Title: Mus musculus Smtnl1 (Smoothelin-like protein 1)

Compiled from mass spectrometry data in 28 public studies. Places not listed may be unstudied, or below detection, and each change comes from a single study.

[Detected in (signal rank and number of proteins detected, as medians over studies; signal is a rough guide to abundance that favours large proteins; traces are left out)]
  muscle-tendon junction; no. 280 of 3400 (1 study)
  diaphragm; no. 550 of 6100 (1 study)
  soleus muscle; no. 460 of 3500 (8 studies, middle half 370 to 520)
  flexor digitorum brevis muscle; no. 480 of 1700 (1 study)
  tendon; no. 940 of 3600 (1 study)
  skeletal muscle; no. 1100 of 3700 (10 studies, middle half 580 to 1400)
  gastrocnemius muscle; no. 1300 of 4100 (3 studies, 240 to 1400)
  quadriceps muscle; no. 1400 of 4000 (3 studies, 730 to 1500)
  tibialis anterior muscle; no. 1200 of 3000 (1 study)
  extensor digitorum longus muscle; no. 1400 of 3400 (2 studies, 640 to 2100)
  muscle; no. 1500 of 3500 (1 study)
  embryonic stem cells; no. 3500 of 6600 (2 studies, 3300 to 3600)

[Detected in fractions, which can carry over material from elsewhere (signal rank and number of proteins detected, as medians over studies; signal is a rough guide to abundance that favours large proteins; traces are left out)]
  gastrocnemius muscle, soluble fraction; no. 660 of 4300 (1 study)

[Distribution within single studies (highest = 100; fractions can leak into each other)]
  skeletal muscle 100, muscle-tendon junction 75, tendon 15

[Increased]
  voluntary wheel running vs sedentary, female mice at ZT4 — biceps femoris muscle of young mice — 2× (n=3)
  4 weeks vs 1 week of age — kidney of C57BL/6J mice — 3× (n=10)

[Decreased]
  p300/CBP double knockout (day 3) vs wild type — tibialis anterior skeletal muscle of adult mice — 1.7× (n=3)

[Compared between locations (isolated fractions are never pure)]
  tendon vs central muscle — soleus muscle of mice, dissected into parts — 6.4× lower (n=4)
  tendon vs muscle-tendon junction — soleus muscle of mice, dissected into parts — 5.1× lower (n=4)